# Rattus norvegicus Rab5if, RAB5 interacting factor [Q5FVK9]

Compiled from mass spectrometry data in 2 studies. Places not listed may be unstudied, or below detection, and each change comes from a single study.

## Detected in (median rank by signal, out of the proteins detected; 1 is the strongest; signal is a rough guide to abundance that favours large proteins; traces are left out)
- bone marrow mesenchymal stromal cells [rank 1800 of 7300 (1 study)]

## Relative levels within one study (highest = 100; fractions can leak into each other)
- angiotumoroids 100, tumor cell spheroids 50, microvascular fragment spheroids 47

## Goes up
- angiotumoroid (tumor cells plus microvascular fragments) vs tumor cell spheroid, in angiotumoroids of primary rat breast tumor cells co-cultured with adipose-derived microvascular fragments in low-attachment culture vs spheroids of primary rat breast tumor cells grown in low-attachment culture: 2x (n=4)
- angiotumoroid (tumor cells plus microvascular fragments) vs microvascular fragment spheroid, in angiotumoroids of primary rat breast tumor cells co-cultured with adipose-derived microvascular fragments in low-attachment culture vs spheroids of rat adipose-derived microvascular fragments grown in low-attachment culture: 2.1x (n=4)